Homo sapiens ECT2 – Protein ECT2 (entries 1 to 218 of 437)

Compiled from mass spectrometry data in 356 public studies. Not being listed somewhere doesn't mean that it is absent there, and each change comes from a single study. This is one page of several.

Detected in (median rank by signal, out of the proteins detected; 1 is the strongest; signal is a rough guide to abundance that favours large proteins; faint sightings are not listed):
- MelJuSo cells — #820 of 6700 (1 study)
- LM2 cells — #1200 of 7400 (1 study)
- JSQ-3 cells — #780 of 3300 (1 study)
- BT-20 cells — #1300 of 8100 (1 study)
- SNU-C5 cells (Homo sapiens with Escherichia coli) — #1400 of 9100 (1 study)
- MDA-MB-231-LM2 cells — #1100 of 5600 (1 study)
- SNU-C5 cells — #1500 of 8000 (1 study)
- SQ20B cells — #1000 of 3200 (1 study)
- KM12 cells — #1400 of 5500 (2 studies, 850 to 2000)
- KM12SM cells — #1600 of 6700 (1 study)
- KYSE-270 cells — #1800 of 8300 (1 study)
- D283 Med cells — #2000 of 9600 (1 study)
- lymphoma cell lines — #2000 of 9100 (1 study)
- KM12L4a cells — #1600 of 5600 (1 study)
- embryoid bodies — #1900 of 7200 (1 study)
- decidua — #950 of 1900 (1 study)
- ovarian clear cell carcinoma cells — #1700 of 6100 (1 study)
- SCC61 cells — #1300 of 3300 (1 study)
- low-grade serous ovarian cancer cells — #1300 of 3400 (1 study)
- OVCAR-8 cells — #1800 of 6600 (1 study)
- T-ALL cells — #2000 of 7500 (1 study)
- KM12C cells — #1900 of 6800 (1 study)
- SU.86.86 cells — #2200 of 7900 (1 study)
- A549 cells (Homo sapiens with Simian adenovirus Y25 with Severe acute respiratory syndrome coronavirus 2) — #2100 of 6400 (1 study)
- SK-BR-3 cells — #1900 of 5700 (2 studies, 950 to 2900)
- T47D cells — #2000 of 5600 (5 studies, 1100 to 3900)
- GP2d cells — #2100 of 6200 (1 study)
- 1321N1 cells — #2800 of 11000 (1 study)
- MFM223 and MDA-MB-231 cells — #2200 of 6900 (1 study)
- OCI-Ly1 cells — #2500 of 7900 (1 study)
- K029A cells — #2300 of 6600 (1 study)
- UM-UC-3 cells — #2000 of 5200 (1 study)
- COR-L24 cells — #2600 of 8500 (1 study)
- PNT1A cells — #2100 of 5300 (1 study)
- Hep3B2.1-7 cells — #2300 of 6600 (1 study)
- Ishikawa cells — #2400 of 6800 (1 study)
- SUM159PT cells — #2300 of 6400 (3 studies, 2300 to 3300)
- LS180 cells — #3100 of 11000 (1 study)
- trophectoderm-like cells — #2800 of 8600 (1 study)
- HUVEC-CS cells — #2400 of 5900 (1 study)
- LS1034 cells — #2700 of 7900 (1 study)
- A549 cells (Homo sapiens with Human adenovirus C serotype 5) — #2400 of 5600 (1 study)
- fibroblasts (Homo sapiens with Human betaherpesvirus 5) — #2600 of 6900 (1 study)
- giant cell tumor of bone cells — #2700 of 7000 (1 study)
- HaCaT cells (Homo sapiens with Human alphaherpesvirus 1) — #2500 of 5800 (1 study)
- foreskin fibroblasts — #2800 of 7200 (1 study)
- HT-1080 cells — #3100 of 8500 (2 studies)
- Flp-In T-REx 293 cells — #3000 of 8300 (1 study)
- induced pluripotent stem cells — #3000 of 7800 (13 studies, middle half 2700 to 3400)
- HCCLM3 cells — #2600 of 5800 (1 study)
- HCT-15 cells — #2500 of 5400 (1 study)
- KBM-7 cells — #3000 of 7500 (1 study)
- MM.1S cells — #3200 of 8300 (1 study)
- RPTEC/TERT1 cells — #2200 of 4000 (1 study)
- HT-29 cells — #3000 of 7500 (5 studies, 1000 to 5500)
- A375 cells — #3100 of 8000 (3 studies, 350 to 5100)
- Hs 578T cells — #2600 of 5500 (1 study)
- A431 cells — #3100 of 8000 (2 studies, 2400 to 3900)
- SW1990 cells — #2900 of 7000 (1 study)
- MDA-MB-468 cells — #2800 of 6200 (4 studies, 1100 to 4000)
- MIA PaCa-2 cells — #2800 of 6100 (6 studies, 1800 to 3500)
- LS174T cells — #2700 of 6000 (1 study)
- A673 cells — #2800 of 6300 (1 study)
- NCI-H2030 cells — #3200 of 7900 (1 study)
- DU145 cells — #2800 of 6200 (2 studies, 2700 to 2900)
- RKO cells — #3000 of 7100 (4 studies, 1600 to 4300)
- A549 cells — #3000 of 7100 (18 studies, middle half 2500 to 4100)
- HAP1 cells — #3000 of 7100 (9 studies, middle half 2900 to 3500)
- SW1463 cells — #3400 of 8600 (1 study)
- BLM cells — #3200 of 7700 (1 study)
- SK-MEL-28 cells — #3800 of 11000 (1 study)
- 1BR3-hTERT cells — #3100 of 7400 (1 study)
- NALM-6 cells — #3300 of 8100 (1 study)
- NCI-H660 cells — #3600 of 9500 (1 study)
- U937 cells — #3100 of 7300 (1 study)
- U2OS cells — #3100 of 7000 (10 studies, middle half 2600 to 4300)
- colorectal cancer organoids — #2900 of 6200 (1 study)
- TIG-3 cells — #3100 of 6700 (1 study)
- Calu-3 cells (Homo sapiens with Severe acute respiratory syndrome coronavirus 2) — #3200 of 7400 (4 studies, 2100 to 5200)
- NT2-D1 cells — #2600 of 4800 (1 study)
- cancer cell lines — #3100 of 6900 (2 studies, 2100 to 4200)
- embryonic stem cells — #3200 of 7200 (5 studies, 2600 to 3800)
- PANC-1 cells — #3500 of 8200 (2 studies, 3200 to 3700)
- osteosarcoma cells — #3200 of 7100 (1 study)
- A549-ACE2 cells — #3100 of 6300 (1 study)
- SCaBER cells — #2800 of 5400 (1 study)
- Caco-2 cells — #2800 of 5100 (2 studies, 1700 to 3900)
- Huh7 cells — #3400 of 7600 (7 studies, 2600 to 4000)
- T24 cells — #3500 of 7700 (2 studies, 2300 to 4700)
- HaCaT cells — #3700 of 8400 (3 studies, 2200 to 5400)
- A2780 cells — #3400 of 7300 (1 study)
- Panc 10.05 cells — #3000 of 5500 (1 study)
- SNU-423 cells — #3300 of 6600 (1 study)
- SW620 cells — #3300 of 6800 (3 studies, 1500 to 3400)
- HPAC cells — #3200 of 6100 (1 study)
- MCF7 cells — #3400 of 7000 (14 studies, middle half 3000 to 3900)
- RC-K8 cells — #3600 of 7800 (1 study)
- gastric cancer cell lines — #3600 of 7500 (1 study)
- MDA-MB-231 cells — #3300 of 6400 (13 studies, middle half 2700 to 4000)
- C-28/I2 cells — #2600 of 3800 (1 study)
- cultured breast cell line — #3500 of 6900 (1 study)
- MEL202 R625G-DEG cells — #3800 of 7900 (1 study)
- SW480 cells — #3800 of 7900 (5 studies, 1900 to 4300)
- HMC3 cells — #3800 of 8100 (2 studies, 3300 to 4400)
- HCT116 cells — #3600 of 7000 (12 studies, middle half 2800 to 3800)
- THP-1 cells — #3300 of 5900 (1 study)
- SaOS-2 cells — #3600 of 7000 (1 study)
- UT-7 cells — #3300 of 5900 (1 study)
- bladder cancer cell lines — #3000 of 4900 (1 study)
- 22Rv1 cells — #3700 of 7300 (1 study)
- HEK293T cells — #3800 of 7400 (15 studies, middle half 2600 to 4600)
- pancreatic stellate cells — #2900 of 4200 (1 study)
- CaOV3 cells — #3100 of 5000 (1 study)
- iPSC-derived cardiomyocytes — #4600 of 11000 (1 study)
- renal proximal tubular epithelial cells (Homo sapiens with BK polyomavirus) — #3800 of 7500 (1 study)
- TT cells — #4000 of 8100 (1 study)
- Huh7 cells (Homo sapiens with Severe acute respiratory syndrome coronavirus 2) — #3900 of 7600 (1 study)
- 2-cell embryo — #3500 of 6100 (1 study)
- LNCaP AI cells — #3700 of 6700 (1 study)
- Caco-2 cells (Homo sapiens with Severe acute respiratory syndrome coronavirus 2) — #3900 of 7400 (1 study)
- A549-hACE2 cells (Homo sapiens with Severe acute respiratory syndrome coronavirus 2) — #3700 of 6700 (1 study)
- Huh7 cells (Homo sapiens with SARS coronavirus) — #3600 of 6500 (1 study)
- VCaP cells — #3600 of 6300 (2 studies, 2300 to 4900)
- A549-hACE2 cells — #3700 of 6700 (1 study)
- DLD-1 cells — #4100 of 7800 (4 studies, 1700 to 4600)
- Ramos cells — #3700 of 6600 (1 study)
- A549 cells (Homo sapiens with Influenza A virus) — #4300 of 8600 (1 study)
- Jurkat cells — #4000 of 7500 (8 studies, middle half 3600 to 4600)
- HFFF-TERT fibroblasts (Homo sapiens with Human betaherpesvirus 5) — #4100 of 7800 (1 study)
- MOLT-4 cells — #3600 of 6100 (1 study)
- iPSC-derived neurons — #3700 of 6300 (2 studies, 2700 to 4800)
- fibroblasts — #4000 of 7300 (3 studies, 3800 to 4600)
- lentoid bodies — #4400 of 8700 (1 study)
- JHOC-5 cells — #3900 of 6900 (2 studies, 3200 to 4500)
- HFFF2 cells (Homo sapiens with Human betaherpesvirus 5) — #3900 of 6800 (1 study)
- BT-474 cells — #3700 of 6100 (3 studies, 1300 to 4400)
- luminal progenitor cells — #3600 of 5800 (1 study)
- AsPC-1 cells — #3900 of 6700 (1 study)
- colon organoids — #4100 of 7500 (1 study)
- OECM-1 cells — #3900 of 6700 (1 study)
- Calu-3 cells — #4100 of 7400 (2 studies, 3100 to 5200)
- SH-SY5Y cells — #4500 of 8900 (6 studies, 3000 to 5200)
- HepG2 cells — #4300 of 7900 (4 studies, 3700 to 5100)
- iPSC-derived midbrain progenitor cells — #3900 of 6700 (1 study)
- JJN-3 cells — #4400 of 8400 (1 study)
- A549-ACE2 cells (Homo sapiens with Severe acute respiratory syndrome coronavirus 2) — #3800 of 6300 (1 study)
- BT-549 cells — #4000 of 7000 (1 study)
- HEK293 cells — #4200 of 7700 (19 studies, middle half 3700 to 4800)
- IGROV1 cells — #3500 of 5200 (1 study)
- HL-60 cells — #3700 of 5900 (1 study)
- NCI-H929 cells — #4500 of 8500 (1 study)
- 293T cells — #4300 of 7600 (1 study)
- SEM cells — #4400 of 8100 (1 study)
- 293T cells (Homo sapiens with Severe acute respiratory syndrome coronavirus 2) — #4300 of 7600 (1 study)
- prostate cancer cells — #4200 of 7100 (3 studies, 800 to 4900)
- glioma stem cells — #4600 of 8500 (2 studies, 4300 to 4800)
- glioblastoma cells — #4600 of 8700 (2 studies, 3100 to 6100)
- Huh7 cells (Homo sapiens with MERS coronavirus) — #4100 of 6900 (1 study)
- K562 cells — #4400 of 7700 (7 studies, 3000 to 5400)
- LPS141 cells — #4500 of 8200 (1 study)
- renal proximal tubular epithelial cells — #4400 of 7500 (1 study)
- MCF7 and T47D cells — #4300 of 7400 (1 study)
- SK-MEL-2 cells — #4500 of 8000 (1 study)
- hTERT RPE-1 cells — #4400 of 7800 (2 studies, 3800 to 5100)
- PC-3 cells — #4400 of 7500 (5 studies, 4200 to 5000)
- SKOV3-IP1 cells — #4000 of 6300 (1 study)
- AC16 cells — #4100 of 6500 (2 studies, 3900 to 4300)
- NCI-H1975 cells — #4600 of 7900 (1 study)
- GAMG cells — #4300 of 7000 (2 studies, 4200 to 4400)
- cultured cancer cells — #4700 of 8300 (1 study)
- SK-MEL-147 cells — #4600 of 8000 (1 study)
- urothelial cells (Homo sapiens with BK polyomavirus) — #4500 of 7500 (1 study)
- BE(2)-C cells — #4500 of 7400 (1 study)
- PEO1 cells — #4100 of 6300 (1 study)
- H441 cells — #4600 of 7700 (2 studies, 4300 to 4900)
- Merkel cell carcinoma xenograft tumor (Homo sapiens with Mus musculus) — #5400 of 11000 (1 study)
- Ewing sarcoma cells — #4500 of 7300 (1 study)
- OVCAR-3 cells — #4900 of 8700 (2 studies, 4100 to 5700)
- bone marrow mesenchymal stem cells — #4400 of 7100 (1 study)
- CD4+ T cells — #4700 of 7700 (1 study)
- osteoblasts — #4600 of 7100 (1 study)
- urothelial cells — #4700 of 7500 (1 study)
- fibroblasts (Homo sapiens with Murine respirovirus) — #4700 of 7300 (1 study)
- Flp-In 293 cells — #4800 of 7700 (1 study)
- neural progenitor cells — #4800 of 7500 (2 studies, 4500 to 5200)
- head and neck squamous cell carcinoma tumor — #5400 of 9200 (1 study)
- PSN1 cells — #5400 of 8900 (1 study)
- MCF10A cells — #5000 of 7200 (3 studies, 2400 to 6200)
- LNCaP cells — #5500 of 8800 (1 study)
- T-REx-293 cells — #5700 of 8900 (1 study)
- MAST109 cells — #5700 of 8700 (1 study)
- Mast97 cells — #5900 of 8700 (1 study)

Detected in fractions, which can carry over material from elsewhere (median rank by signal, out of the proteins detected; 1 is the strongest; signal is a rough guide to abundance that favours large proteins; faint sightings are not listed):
- fibroblasts, nucleus (Homo sapiens with Murine respirovirus) — #1300 of 6600 (1 study)
- fibroblasts, nucleus — #1400 of 6600 (1 study)
- fibroblasts, organelles (Homo sapiens with Murine respirovirus) — #1900 of 6700 (1 study)

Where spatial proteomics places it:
- Golgi apparatus, including endosome and lysosome (UniProt gives nucleus and cytoplasm) — HCC827 cells, NCI-H322 cells
- nucleus — U2OS cells
- nucleolus — HEK293 cells

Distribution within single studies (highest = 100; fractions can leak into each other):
- biliary tract cancer cell lines 100, endometrium cancer cell lines 76, kidney cancer cell lines 70, esophagus cancer cell lines 70, down to autonomic ganglia cancer cell lines 38
- HCC1937 cells 100, HCC70 cells 81, SK-BR-3 cells 80, HCC1954 cells 79, down to MCF7 cells 50
- HCC1937 cells 100, MDA-MB-453 cells 75, BT-549 cells 73, HCC1599 cells 69, down to SUM185PE cells 42
- induced pluripotent stem cells 100, embryoid bodies 73, foreskin fibroblasts 49
- HT-29 cells 100, induced pluripotent stem cells 86, RKO cells 55
- embryonic stem cells 100, embryoid bodies 73, foreskin fibroblasts 55
- RPMI-8402 cells 100, A3 cells 98, CCRF-CEM cells 96, HPB-ALL cells 83, down to COG-LL-394h cells 27
- KYSE-270 cells 100, SU.86.86 cells 79, COR-L24 cells 57, TT cells 24
- induced pluripotent stem cells 100
- HuH-6 cells 100, Hep3B cells 80, PH5CH hepatocytes 73, PLC/PRF/5 cells 60, down to HepG2 cells 8
- NCI-H2030 cells 100, BLM cells 95, A431 cells 69, LPS141 cells 48, down to K562 cells 24
- SW1990 cells 100, Panc 10.05 cells 83, HPAC cells 77, MIA PaCa-2 cells 60, down to PANC-1 cells 25
- A549 cells 100, MCF7 cells 66, U2OS cells 35, GAMG cells 33, down to LNCaP cells 3
- Huh-6 cells 100, Hep3B cells 80, PH5CH cells 72, PH5CM-LTb1 cells 64, down to HepG2 cells 8

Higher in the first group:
- human 22Rv1 prostate cancer cells vs human RWPE-1 benign prostate epithelial cells; 22Rv1 prostate cancer cells vs benign RWPE-1 cells, both in MEM: 1.7x (n=3)
- BRAF-inhibitor-resistant human A375R melanoma cells selected with PLX4032 vs human A375 melanoma cells; BRAF-inhibitor-resistant A375R vs parental A375, both DMSO-treated: 1.8x (n=4)
- primary B cells isolated from human peripheral blood and cultured; EBV infection (2 days) vs uninfected: 1.7x (n=3)
- primary B cells isolated from human peripheral blood and cultured; EBV infection (4 days) vs uninfected: 4.7x (n=3)
- primary B cells isolated from human peripheral blood and cultured; EBV infection (7 days) vs uninfected: 4.8x (n=3)
- primary B cells isolated from human peripheral blood and cultured; EBV infection (14 days) vs uninfected: 5.5x (n=3)